Sus scrofa ENOSF1 (L-fuconate dehydratase)

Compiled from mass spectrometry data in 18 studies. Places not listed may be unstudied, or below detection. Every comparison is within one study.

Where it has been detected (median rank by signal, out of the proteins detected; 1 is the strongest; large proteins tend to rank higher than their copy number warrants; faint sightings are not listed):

kidney | #330 of 3300 (1 study)
pancreas | #880 of 6500 (2 studies, 640 to 1100)
pituitary gland | #1200 of 6400 (1 study)
liver | #1000 of 3700 (2 studies, 480 to 1500)
endometrium | #1200 of 5100 (1 study)
vocal fold | #900 of 1600 (1 study)
lung | #1900 of 6100 (1 study)
jejunum | #1500 of 3500 (1 study)
breast | #1300 of 2200 (1 study)
cerebral cortex | #1900 of 4600 (1 study)
stomach pylorus | #1500 of 3000 (1 study)
lung | #2100 of 4600 (1 study)
caudate nucleus | #2200 of 5100 (1 study)
lung upper lobe | #2000 of 2900 (1 study)
lung lower lobe | #2100 of 3200 (1 study)
distal colon | #2200 of 3200 (1 study)
ileum | #2200 of 3300 (1 study)
duodenum | #2300 of 3500 (1 study)
left atrium | #3000 of 5200 (1 study)
right atrium | #3200 of 5200 (1 study)
right ventricle | #3300 of 5000 (1 study)
longissimus dorsi muscle | #3300 of 5100 (1 study)
left ventricle | #3400 of 5000 (1 study)

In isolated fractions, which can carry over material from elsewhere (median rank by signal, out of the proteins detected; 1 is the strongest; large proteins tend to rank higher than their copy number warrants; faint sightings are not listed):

kidney, cytosol | #140 of 1600 (1 study)
seminal plasma, extracellular vesicles | #400 of 1800 (1 study)